## Uroporphyrinogen decarboxylase (CHLRE_02g073700v5), Chlamydomonas reinhardtii

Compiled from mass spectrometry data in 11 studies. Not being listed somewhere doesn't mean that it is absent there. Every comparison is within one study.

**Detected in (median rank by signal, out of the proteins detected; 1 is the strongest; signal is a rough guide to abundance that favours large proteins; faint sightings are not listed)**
  cultured cells [#1100 of 2700 (10 studies, middle half 810 to 1200)]

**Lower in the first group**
  very low CO2 (24 h) vs high CO2, in wild type [Chlamydomonas reinhardtii CC-4349 cells grown photoautotrophically]: 2.6-fold (n=6)
  very low CO2 (24 h) vs high CO2, in CP12 deletion mutant [Chlamydomonas reinhardtii CC-4349 cells grown photoautotrophically]: 1.8-fold (n=6)

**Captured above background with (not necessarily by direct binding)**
  uL5c-HA pull-down vs untagged control, both at 25 °C [anti-HA pull-downs of plastid ribosomes (uL5c-HA) from Chlamydomonas reinhardtii CC-1690 cells vs anti-HA pull-downs from Chlamydomonas reinhardtii CC-1690 cells without HA-tagged protein]: quantified only in L5-HA 25C (n=3)
  uL5c-HA pull-down vs untagged control, both after 180 min at 40 °C [anti-HA pull-downs of plastid ribosomes (uL5c-HA) from Chlamydomonas reinhardtii CC-1690 cells vs anti-HA pull-downs from Chlamydomonas reinhardtii CC-1690 cells without HA-tagged protein]: quantified only in L5-HA 180 min heat (n=3)